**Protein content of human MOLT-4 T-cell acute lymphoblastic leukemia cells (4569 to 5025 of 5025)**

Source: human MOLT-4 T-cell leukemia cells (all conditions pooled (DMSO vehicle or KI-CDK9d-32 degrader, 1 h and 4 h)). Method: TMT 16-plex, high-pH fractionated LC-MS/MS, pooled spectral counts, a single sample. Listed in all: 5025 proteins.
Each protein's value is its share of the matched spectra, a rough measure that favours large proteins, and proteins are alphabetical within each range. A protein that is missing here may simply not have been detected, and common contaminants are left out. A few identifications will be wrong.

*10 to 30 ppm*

| symbol | protein |
| --- | --- |
| ABHD11 | sn-1-specific diacylglycerol lipase ABHD11 |
| ACBD7 | Acyl-CoA-binding domain-containing protein 7 |
| ACOT1 | Acyl-coenzyme A thioesterase 1 |
| ACOT13 | Acyl-coenzyme A thioesterase 13 |
| ACOX3 | Peroxisomal acyl-coenzyme A oxidase 3 |
| ACTMAP | Actin maturation protease |
| ADAM17 | Disintegrin and metalloproteinase domain-containing protein 17 |
| ADISSP | Adipose-secreted signaling protein |
| AEBP1 | Adipocyte enhancer-binding protein 1 |
| AGAP2 | Arf-GAP with GTPase, ANK repeat and PH domain-containing protein 2 |
| AGTPBP1 | Cytosolic carboxypeptidase 1 |
| AHDC1 | Transcription factor Gibbin |
| AHNAK2 | Protein AHNAK2 |
| AIRIM | AFG2-interacting ribosome maturation factor |
| ALG1 | Chitobiosyldiphosphodolichol beta-mannosyltransferase |
| ALG13 | UDP-N-acetylglucosamine transferase subunit ALG13 |
| AMD1 | S-adenosylmethionine decarboxylase proenzyme |
| ANAPC10 | Anaphase-promoting complex subunit 10 |
| ANKMY2 | Ankyrin repeat and MYND domain-containing protein 2 |
| ANKRD50 | Ankyrin repeat domain-containing protein 50 |
| ANKRD54 | Ankyrin repeat domain-containing protein 54 |
| AP5S1 | AP-5 complex subunit sigma-1 |
| APC | Adenomatous polyposis coli protein |
| APOE | Apolipoprotein E |
| ARG1 | Arginase-1 |
| ARID3B | AT-rich interactive domain-containing protein 3B |
| ARID4A | AT-rich interactive domain-containing protein 4A |
| ARL14EP | ARL14 effector protein |
| ARL6IP1 | ADP-ribosylation factor-like protein 6-interacting protein 1 |
| ARMC9 | LisH domain-containing protein ARMC9 |
| ARSB | Arylsulfatase B |
| ASB9 | Ankyrin repeat and SOCS box protein 9 |
| ATF1 | Cyclic AMP-dependent transcription factor ATF-1 |
| ATG7 | Ubiquitin-like modifier-activating enzyme ATG7 |
| ATM | Serine-protein kinase ATM |
| ATP5MJ | ATP synthase F(0) complex subunit j, mitochondrial |
| ATP6V0A2 | V-type proton ATPase 116 kDa subunit a 2 |
| ATP6V1F | V-type proton ATPase subunit F |
| ATR | Serine/threonine-protein kinase ATR |
| ATXN7 | Ataxin-7 |
| AUH | Methylglutaconyl-CoA hydratase, mitochondrial |
| AUP1 | Lipid droplet-regulating VLDL assembly factor AUP1 |
| AVL9 | Late secretory pathway protein AVL9 homolog |
| BACH1 | Transcription regulator protein BACH1 |
| BAG1 | BAG family molecular chaperone regulator 1 |
| BAG4 | BAG family molecular chaperone regulator 4 |
| BAHCC1 | BAH and coiled-coil domain-containing protein 1 |
| BAHD1 | Bromo adjacent homology domain-containing 1 protein |
| BCL2L11 | Bcl-2-like protein 11 |
| BCL2L13 | Bcl-2-like protein 13 |
| BCOR | BCL-6 corepressor |
| BDP1 | Transcription factor TFIIIB component B'' homolog |
| BECN1 | Beclin-1 |
| BLOC1S2 | Biogenesis of lysosome-related organelles complex 1 subunit 2 |
| BRMS1 | Breast cancer metastasis-suppressor 1 |
| BRPF1 | Peregrin |
| BST2 | Bone marrow stromal antigen 2 |
| C11orf68 | UPF0696 protein C11orf68 |
| C18orf21 | UPF0711 protein C18orf21 |
| C2CD2L | Phospholipid transfer protein C2CD2L |
| C3orf38 | Uncharacterized protein C3orf38 |
| C4orf46 | Renal cancer differentiation gene 1 protein |
| C5orf24 | UPF0461 protein C5orf24 |
| CALCOCO1 | Calcium-binding and coiled-coil domain-containing protein 1 |
| CAMLG | Guided entry of tail-anchored proteins factor CAMLG |
| CAPN7 | Calpain-7 |
| CCDC134 | Coiled-coil domain-containing protein 134 |
| CCDC174 | Coiled-coil domain-containing protein 174 |
| CCNB2 | G2/mitotic-specific cyclin-B2 |
| CCNL1 | Cyclin-L1 |
| CCNL2 | Cyclin-L2 |
| CCNYL1 | Cyclin-Y-like protein 1 |
| CD59 | CD59 glycoprotein |
| CD9 | CD9 antigen |
| CDAN1 | Codanin-1 |
| CDC34 | Ubiquitin-conjugating enzyme E2 R1 |
| CDK13 | Cyclin-dependent kinase 13 |
| CDK2AP1 | Cyclin-dependent kinase 2-associated protein 1 |
| CENATAC | Centrosomal AT-AC splicing factor |
| CENPS | Centromere protein S |
| CEP152 | Centrosomal protein of 152 kDa |
| CEP97 | Centrosomal protein of 97 kDa |
| CERS5 | Ceramide synthase 5 |
| CFAP97 | Cilia- and flagella-associated protein 97 |
| CHLSN | Protein cholesin |
| CHMP3 | Charged multivesicular body protein 3 |
| CKAP4 | Cytoskeleton-associated protein 4 |
| CLCN7 | H(+)/Cl(-) exchange transporter 7 |
| CLYBL | Citramalyl-CoA lyase, mitochondrial |
| CMC1 | COX assembly mitochondrial protein homolog |
| CNOT4 | CCR4-NOT transcription complex subunit 4 |
| CNOT6 | CCR4-NOT transcription complex subunit 6 |
| COMMD4 | COMM domain-containing protein 4 |
| COX11 | Cytochrome c oxidase assembly protein COX11, mitochondrial |
| COX19 | Cytochrome c oxidase assembly protein COX19 |
| COX20 | Cytochrome c oxidase assembly protein COX20, mitochondrial |
| COX7B | Cytochrome c oxidase subunit 7B, mitochondrial |
| CPPED1 | Serine/threonine-protein phosphatase CPPED1 |
| CPTP | Ceramide-1-phosphate transfer protein |
| CTBS | Di-N-acetylchitobiase |
| CTHRC1 | Collagen triple helix repeat-containing protein 1 |
| CTU1 | Cytoplasmic tRNA 2-thiolation protein 1 |
| CYB5R1 | NADH-cytochrome b5 reductase 1 |
| CYHR1 | Cysteine and histidine-rich protein 1 |
| D2HGDH | D-2-hydroxyglutarate dehydrogenase, mitochondrial |
| DCAF10 | DDB1- and CUL4-associated factor 10 |
| DCAF12 | DDB1- and CUL4-associated factor 12 |
| DDX60 | Probable ATP-dependent RNA helicase DDX60 |
| DEAF1 | Deformed epidermal autoregulatory factor 1 homolog |
| DECR2 | Peroxisomal 2,4-dienoyl-CoA reductase [(3E)-enoyl-CoA-producing] |
| DENND1B | DENN domain-containing protein 1B |
| DENND6A | Protein DENND6A |
| DHODH | Dihydroorotate dehydrogenase (quinone), mitochondrial |
| DIS3L | DIS3-like exonuclease 1 |
| DNAJB2 | DnaJ homolog subfamily B member 2 |
| DNAL1 | Dynein axonemal light chain 1 |
| DNAL4 | Dynein axonemal light chain 4 |
| DOK1 | Docking protein 1 |
| DPP7 | Dipeptidyl peptidase 2 |
| DPP8 | Dipeptidyl peptidase 8 |
| DTNBP1 | Dysbindin |
| DYNC2I2 | Cytoplasmic dynein 2 intermediate chain 2 |
| E2F3 | Transcription factor E2F3 |
| E2F6 | Transcription factor E2F6 |
| E4F1 | Transcription factor E4F1 |
| EAPP | E2F-associated phosphoprotein |
| ECE1 | Endothelin-converting enzyme 1 |
| ECSIT | Evolutionarily conserved signaling intermediate in Toll pathway, mitochondrial |
| EFR3A | Protein EFR3 homolog A |
| EI24 | Etoposide-induced protein 2.4 homolog |
| ELP5 | Elongator complex protein 5 |
| EMC6 | ER membrane protein complex subunit 6 |
| EPHB6 | Ephrin type-B receptor 6 |
| EPHX2 | Bifunctional epoxide hydrolase 2 |
| ERICH1 | Glutamate-rich protein 1 |
| FAM111B | Serine protease FAM111B |
| FAM133A | Protein FAM133A |
| FAM193B | Protein FAM193B |
| FBRS | Probable fibrosin-1 |
| FBXL20 | F-box/LRR-repeat protein 20 |
| FBXO30 | F-box only protein 30 |
| FIG4 | Polyphosphoinositide phosphatase |
| FLOT1 | Flotillin-1 |
| FMC1 | Protein FMC1 homolog |
| FOXRED2 | FAD-dependent oxidoreductase domain-containing protein 2 |
| FRMD8 | FERM domain-containing protein 8 |
| FSCN1 | Fascin |
| FUNDC2 | FUN14 domain-containing protein 2 |
| FYTTD1 | UAP56-interacting factor |
| FZR1 | Fizzy-related protein homolog |
| GABPB2 | GA-binding protein subunit beta-2 |
| GALNT6 | Polypeptide N-acetylgalactosaminyltransferase 6 |
| GATD1 | Glutamine amidotransferase-like class 1 domain-containing protein 1 |
| GCH1 | GTP cyclohydrolase 1 |
| GDAP2 | Ganglioside-induced differentiation-associated protein 2 |
| GDE1 | Glycerophosphodiester phosphodiesterase 1 |
| GEMIN7 | Gem-associated protein 7 |
| GGA3 | ADP-ribosylation factor-binding protein GGA3 |
| GHDC | GH3 domain-containing protein |
| GNG2 | Guanine nucleotide-binding protein G(I)/G(S)/G(O) subunit gamma-2 |
| GNPDA2 | Glucosamine-6-phosphate deaminase 2 |
| GNS | N-acetylglucosamine-6-sulfatase |
| GOLGA5 | Golgin subfamily A member 5 |
| GOLM2 | Protein GOLM2 |
| GOLPH3L | Golgi phosphoprotein 3-like |
| GPAA1 | GPI-anchor transamidase component GPAA1 |
| GPN3 | GPN-loop GTPase 3 |
| GPRASP2 | G-protein coupled receptor-associated sorting protein 2 |
| GRAMD1A | Protein Aster-A |
| GTF2H2 | General transcription factor IIH subunit 2 |
| GTPBP6 | Putative GTP-binding protein 6 |
| GXYLT1 | Glucoside xylosyltransferase 1 |
| GZF1 | GDNF-inducible zinc finger protein 1 |
| HASPIN | Serine/threonine-protein kinase haspin |
| HAUS3 | HAUS augmin-like complex subunit 3 |
| HOOK2 | Protein Hook homolog 2 |
| HPCA | Neuron-specific calcium-binding protein hippocalcin |
| HUS1 | Checkpoint protein HUS1 |
| HVCN1 | Voltage-gated hydrogen channel 1 |
| HYCC2 | Hyccin 2 |
| ICAM2 | Intercellular adhesion molecule 2 |
| IKBIP | Inhibitor of nuclear factor kappa-B kinase-interacting protein |
| IL16 | Pro-interleukin-16 |
| ING1 | Inhibitor of growth protein 1 |
| INIP | SOSS complex subunit C |
| INO80B | INO80 complex subunit B |
| INPP5K | Inositol polyphosphate 5-phosphatase K |
| INTS10 | Integrator complex subunit 10 |
| IRF2 | Interferon regulatory factor 2 |
| ISG15 | Ubiquitin-like protein ISG15 |
| ITM2B | Integral membrane protein 2B |
| ITPK1 | Inositol-tetrakisphosphate 1-kinase |
| ITPR3 | Inositol 1,4,5-trisphosphate-gated calcium channel ITPR3 |
| JADE2 | E3 ubiquitin-protein ligase Jade-2 |
| JAK1 | Tyrosine-protein kinase JAK1 |
| JAM3 | Junctional adhesion molecule C |
| JMJD1C | Probable JmjC domain-containing histone demethylation protein 2C |
| JTB | Protein JTB |
| JUNB | Transcription factor JunB |
| KAT2A | Histone acetyltransferase KAT2A |
| KAT5 | Histone acetyltransferase KAT5 |
| KBTBD8 | Kelch repeat and BTB domain-containing protein 8 |
| KDM2B | Lysine-specific demethylase 2B |
| KDSR | 3-ketodihydrosphingosine reductase |
| KIAA2013 | Uncharacterized protein KIAA2013 |
| KMT2C | Histone-lysine N-methyltransferase 2C |
| KRAS | GTPase KRas |
| KRBA1 | Protein KRBA1 |
| KRIT1 | Krev interaction trapped protein 1 |
| LACTB | Serine beta-lactamase-like protein LACTB, mitochondrial |
| LACTB2 | Endoribonuclease LACTB2 |
| LAIR1 | Leukocyte-associated immunoglobulin-like receptor 1 |
| LARP1B | La-related protein 1B |
| LHPP | Phospholysine phosphohistidine inorganic pyrophosphate phosphatase |
| LIG4 | DNA ligase 4 |
| LIMK2 | LIM domain kinase 2 |
| LIN37 | Protein lin-37 homolog |
| LMF2 | Lipase maturation factor 2 |
| LMTK2 | Serine/threonine-protein kinase LMTK2 |
| LRCH1 | Leucine-rich repeat and calponin homology domain-containing protein 1 |
| LRRC1 | Leucine-rich repeat-containing protein 1 |
| LRSAM1 | E3 ubiquitin-protein ligase LRSAM1 |
| LYPLAL1 | Lysophospholipase-like protein 1 |
| MAML1 | Mastermind-like protein 1 |
| MAP2K4 | Dual specificity mitogen-activated protein kinase kinase 4 |
| MAP3K2 | Mitogen-activated protein kinase kinase kinase 2 |
| MAP3K20 | Mitogen-activated protein kinase kinase kinase 20 |
| MAST2 | Microtubule-associated serine/threonine-protein kinase 2 |
| MASTL | Serine/threonine-protein kinase greatwall |
| MCM10 | Protein MCM10 homolog |
| MEA1 | Male-enhanced antigen 1 |
| MED18 | Mediator of RNA polymerase II transcription subunit 18 |
| MED30 | Mediator of RNA polymerase II transcription subunit 30 |
| METTL5 | rRNA N(6)-adenosine-methyltransferase METTL5 |
| MFAP4 | Microfibril-associated glycoprotein 4 |
| MGAT2 | Alpha-1,6-mannosyl-glycoprotein 2-beta-N-acetylglucosaminyltransferase |
| MICAL1 | [F-actin]-monooxygenase MICAL1 |
| MIEN1 | Migration and invasion enhancer 1 |
| MINDY3 | Ubiquitin carboxyl-terminal hydrolase MINDY-3 |
| MPHOSPH9 | M-phase phosphoprotein 9 |
| MPLKIP | M-phase-specific PLK1-interacting protein |
| MRM1 | rRNA methyltransferase 1, mitochondrial |
| MRM2 | rRNA methyltransferase 2, mitochondrial |
| MRPL48 | Large ribosomal subunit protein mL48 |
| MRPL57 | Large ribosomal subunit protein mL63 |
| MSRB2 | Methionine-R-sulfoxide reductase B2, mitochondrial |
| MTCL3 | Microtubule cross-linking factor 3 |
| MTERF3 | Transcription termination factor 3, mitochondrial |
| MTFMT | Methionyl-tRNA formyltransferase, mitochondrial |
| MTMR2 | Phosphatidylinositol-3,5-bisphosphate 3-phosphatase MTMR2 |
| MTMR9 | Myotubularin-related protein 9 |
| MX1 | Interferon-induced GTP-binding protein Mx1 |
| NAPRT | Nicotinate phosphoribosyltransferase |
| NCOA3 | Nuclear receptor coactivator 3 |
| NDUFB2 | NADH dehydrogenase [ubiquinone] 1 beta subcomplex subunit 2, mitochondrial |
| NDUFC2 | NADH dehydrogenase [ubiquinone] 1 subunit C2 |
| NEMP1 | Nuclear envelope integral membrane protein 1 |
| NEO1 | Neogenin |
| NEURL4 | Neuralized-like protein 4 |
| NFKBIE | NF-kappa-B inhibitor epsilon |
| NFU1 | NFU1 iron-sulfur cluster scaffold homolog, mitochondrial |
| NKIRAS2 | NF-kappa-B inhibitor-interacting Ras-like protein 2 |
| NKTR | NK-tumor recognition protein |
| NOP53 | Ribosome biogenesis protein NOP53 |
| NPAT | Protein NPAT |
| NR3C1 | Glucocorticoid receptor |
| NRBF2 | Nuclear receptor-binding factor 2 |
| NRM | Nurim |
| NSD1 | Histone-lysine N-methyltransferase, H3 lysine-36 specific |
| NT5C3A | Cytosolic 5'-nucleotidase 3A |
| OGFOD3 | 2-oxoglutarate and iron-dependent oxygenase domain-containing protein 3 |
| ORC1 | Origin recognition complex subunit 1 |
| OXNAD1 | Oxidoreductase NAD-binding domain-containing protein 1 |
| PAXX | Protein PAXX |
| PBXIP1 | Pre-B-cell leukemia transcription factor-interacting protein 1 |
| PDSS1 | All trans-polyprenyl-diphosphate synthase PDSS1 |
| PET117 | Protein PET117 homolog, mitochondrial |
| PEX5 | Peroxisomal targeting signal 1 receptor |
| PHF12 | PHD finger protein 12 |
| PHF21A | PHD finger protein 21A |
| PIBF1 | Progesterone-induced-blocking factor 1 |
| PIGK | GPI-anchor transamidase |
| PKN2 | Serine/threonine-protein kinase N2 |
| PLXNA1 | Plexin-A1 |
| POGLUT2 | Protein O-glucosyltransferase 2 |
| POMK | Protein O-mannose kinase |
| POU3F2 | POU domain, class 3, transcription factor 2 |
| PPP3CA | Protein phosphatase 3 catalytic subunit alpha |
| PPT2 | Lysosomal thioesterase PPT2 |
| PRMT6 | Protein arginine N-methyltransferase 6 |
| PRPF39 | Pre-mRNA-processing factor 39 |
| PRR12 | Proline-rich protein 12 |
| PRUNE1 | Exopolyphosphatase PRUNE1 |
| PRXL2B | Prostamide/prostaglandin F synthase |
| PSD4 | PH and SEC7 domain-containing protein 4 |
| PSMG4 | Proteasome assembly chaperone 4 |
| PTGR2 | Prostaglandin reductase 2 |
| PTPN7 | Tyrosine-protein phosphatase non-receptor type 7 |
| PTRHD1 | Putative peptidyl-tRNA hydrolase PTRHD1 |
| PUS7L | Pseudouridylate synthase PUS7L |
| PXK | PX domain-containing protein kinase-like protein |
| PYROXD1 | Pyridine nucleotide-disulfide oxidoreductase domain-containing protein 1 |
| R3HDM1 | R3H domain-containing protein 1 |
| RAB2B | Ras-related protein Rab-2B |
| RAB4A | Ras-related protein Rab-4A |
| RAD51 | DNA repair protein RAD51 homolog 1 |
| RAD54B | DNA repair and recombination protein RAD54B |
| RAVER2 | Ribonucleoprotein PTB-binding 2 |
| RBM4B | RNA-binding protein 4B |
| RBSN | Rabenosyn-5 |
| RCAN1 | Calcipressin-1 |
| RCCD1 | RCC1 domain-containing protein 1 |
| RCHY1 | RING finger and CHY zinc finger domain-containing protein 1 |
| REST | RE1-silencing transcription factor |
| REXO4 | RNA exonuclease 4 |
| RFT1 | Man(5)GlcNAc(2)-PP-dolichol translocation protein RFT1 |
| RGS19 | Regulator of G-protein signaling 19 |
| RNF220 | E3 ubiquitin-protein ligase RNF220 |
| RNF34 | E3 ubiquitin-protein ligase RNF34 |
| RNF7 | RING-box protein 2 |
| RSL24D1 | Probable ribosome biogenesis protein RLP24 |
| RTN3 | Reticulon-3 |
| RYBP | RING1 and YY1-binding protein |
| SCLT1 | Sodium channel and clathrin linker 1 |
| SEC11C | Signal peptidase complex catalytic subunit SEC11C |
| SECISBP2 | Selenocysteine insertion sequence-binding protein 2 |
| SELENOK | Selenoprotein K |
| SELENOS | Selenoprotein S |
| SETD7 | Histone-lysine N-methyltransferase SETD7 |
| SFMBT1 | Scm-like with four MBT domains protein 1 |
| SHTN1 | Shootin-1 |
| SLC25A29 | Mitochondrial basic amino acids transporter |
| SLC2A1 | Solute carrier family 2, facilitated glucose transporter member 1 |
| SLC30A9 | Proton-coupled zinc antiporter SLC30A9, mitochondrial |
| SLC38A2 | Sodium-coupled neutral amino acid symporter 2 |
| SLC43A3 | Equilibrative nucleobase transporter 1 |
| SLC4A2 | Anion exchange protein 2 |
| SLC52A2 | Solute carrier family 52, riboflavin transporter, member 2 |
| SLC7A6OS | Probable RNA polymerase II nuclear localization protein SLC7A6OS |
| SLX4IP | Protein SLX4IP |
| SMIM20 | Small integral membrane protein 20 |
| SMTN | Smoothelin |
| SMYD3 | Histone-lysine N-methyltransferase SMYD3 |
| SNAPC3 | snRNA-activating protein complex subunit 3 |
| SNAPC4 | snRNA-activating protein complex subunit 4 |
| SNRNP35 | U11/U12 small nuclear ribonucleoprotein 35 kDa protein |
| SNRNP48 | U11/U12 small nuclear ribonucleoprotein 48 kDa protein |
| SNX18 | Sorting nexin-18 |
| SP2 | Transcription factor Sp2 |
| SP3 | Transcription factor Sp3 |
| SP4 | Transcription factor Sp4 |
| SPDL1 | Protein Spindly |
| SPG11 | Spatacsin |
| SPG7 | Mitochondrial inner membrane m-AAA protease component paraplegin |
| SPINT2 | Kunitz-type protease inhibitor 2 |
| SREBF2 | Sterol regulatory element-binding protein 2 |
| SRFBP1 | Serum response factor-binding protein 1 |
| SSBP2 | Single-stranded DNA-binding protein 2 |
| STAT2 | Signal transducer and activator of transcription 2 |
| STON2 | Stonin-2 |
| STX12 | Syntaxin-12 |
| STX17 | Syntaxin-17 |
| SUPT20H | Transcription factor SPT20 homolog |
| SVIL | Supervillin |
| SYNGR2 | Synaptogyrin-2 |
| SYNJ1 | Synaptojanin-1 |
| SYNJ2BP | Synaptojanin-2-binding protein |
| SYPL1 | Synaptophysin-like protein 1 |
| TADA2B | Transcriptional adapter 2-beta |
| TAF5L | TAF5-like RNA polymerase II p300/CBP-associated factor-associated factor 65 kDa subunit 5L |
| TAF7 | Transcription initiation factor TFIID subunit 7 |
| TAMM41 | Phosphatidate cytidylyltransferase, mitochondrial |
| TAOK2 | Serine/threonine-protein kinase TAO2 |
| TAPT1 | Transmembrane anterior posterior transformation protein 1 homolog |
| TASP1 | Threonine aspartase 1 |
| TATDN3 | Deoxyribonuclease TATDN3 |
| TBC1D10A | TBC1 domain family member 10A |
| TBL1X | F-box-like/WD repeat-containing protein TBL1X |
| TDG | G/T mismatch-specific thymine DNA glycosylase |
| TFDP1 | Transcription factor Dp-1 |
| TFPT | TCF3 fusion partner |
| THTPA | Thiamine-triphosphatase |
| TIMM21 | Mitochondrial import inner membrane translocase subunit Tim21 |
| TM9SF2 | Transmembrane 9 superfamily member 2 |
| TMED3 | Transmembrane emp24 domain-containing protein 3 |
| TMED8 | Protein TMED8 |
| TMEM11 | Transmembrane protein 11, mitochondrial |
| TMEM160 | Transmembrane protein 160 |
| TMEM179B | Transmembrane protein 179B |
| TMEM214 | Transmembrane protein 214 |
| TMEM230 | Transmembrane protein 230 |
| TMEM237 | Transmembrane protein 237 |
| TMEM245 | Transmembrane protein 245 |
| TMEM263 | Transmembrane protein 263 |
| TMEM41A | Transmembrane protein 41A |
| TOM1L2 | TOM1-like protein 2 |
| TOMM20 | Mitochondrial import receptor subunit TOM20 homolog |
| TOMM5 | Mitochondrial import receptor subunit TOM5 homolog |
| TPMT | Thiopurine S-methyltransferase |
| TPP1 | Tripeptidyl-peptidase 1 |
| TRAPPC14 | Trafficking protein particle complex subunit 14 |
| TRDMT1 | tRNA (cytosine(38)-C(5))-methyltransferase |
| TRIAP1 | TP53-regulated inhibitor of apoptosis 1 |
| TRIM32 | E3 ubiquitin-protein ligase TRIM32 |
| TRIM4 | E3 ubiquitin-protein ligase TRIM4 |
| TRMT61B | tRNA (adenine(58)-N(1))-methyltransferase, mitochondrial |
| TRNAU1AP | tRNA selenocysteine 1-associated protein 1 |
| TRPC4AP | Short transient receptor potential channel 4-associated protein |
| TRPT1 | tRNA 2'-phosphotransferase 1 |
| TRUB2 | Pseudouridylate synthase TRUB2, mitochondrial |
| TSC1 | Hamartin |
| TTC33 | Tetratricopeptide repeat protein 33 |
| TTK | Dual specificity protein kinase TTK |
| TTN | Titin |
| TUBB2A | Tubulin beta-2A chain |
| TUBE1 | Tubulin epsilon chain |
| TWNK | Twinkle mtDNA helicase |
| TXNL4B | Thioredoxin-like protein 4B |
| UBE2F | NEDD8-conjugating enzyme UBE2F |
| UBE2G1 | Ubiquitin-conjugating enzyme E2 G1 |
| UBE2J1 | Ubiquitin-conjugating enzyme E2 J1 |
| UBL7 | Ubiquitin-like protein 7 |
| UBQLN4 | Ubiquilin-4 |
| UQCC6 | Ubiquinol-cytochrome c reductase complex assembly factor 6 |
| UVRAG | UV radiation resistance-associated gene protein |
| VGLL4 | Transcription cofactor vestigial-like protein 4 |
| VPS41 | Vacuolar protein sorting-associated protein 41 homolog |
| VPS72 | Vacuolar protein sorting-associated protein 72 homolog |
| WASHC3 | WASH complex subunit 3 |
| WDCP | WD repeat and coiled-coil-containing protein |
| WDFY1 | WD repeat and FYVE domain-containing protein 1 |
| WDR13 | WD repeat-containing protein 13 |
| WDR3 | WD repeat-containing protein 3 |
| WDR76 | WD repeat-containing protein 76 |
| WWOX | WW domain-containing oxidoreductase |
| YIPF3 | Protein YIPF3 |
| YIPF5 | Protein YIPF5 |
| YPEL5 | Protein yippee-like 5 |
| ZBED1 | E3 SUMO-protein ligase ZBED1 |
| ZBTB2 | Zinc finger and BTB domain-containing protein 2 |
| ZCRB1 | Zinc finger CCHC-type and RNA-binding motif-containing protein 1 |
| ZFAND6 | AN1-type zinc finger protein 6 |
| ZFPL1 | Zinc finger protein-like 1 |
| ZMYND11 | Zinc finger MYND domain-containing protein 11 |
| ZNF101 | Zinc finger protein 101 |
| ZNF189 | Zinc finger protein 189 |
| ZNF281 | Zinc finger protein 281 |
| ZNF511 | Zinc finger protein 511 |
| ZNF568 | Zinc finger protein 568 |
| ZNF646 | Zinc finger protein 646 |
| ZNF689 | Zinc finger protein 689 |
| ZNF711 | Zinc finger protein 711 |
| ZNF746 | Zinc finger protein 746 |
| ZNF776 | Zinc finger protein 776 |
| ZNHIT1 | Zinc finger HIT domain-containing protein 1 |
| ZSCAN26 | Zinc finger and SCAN domain-containing protein 26 |
| ZWILCH | Protein zwilch homolog |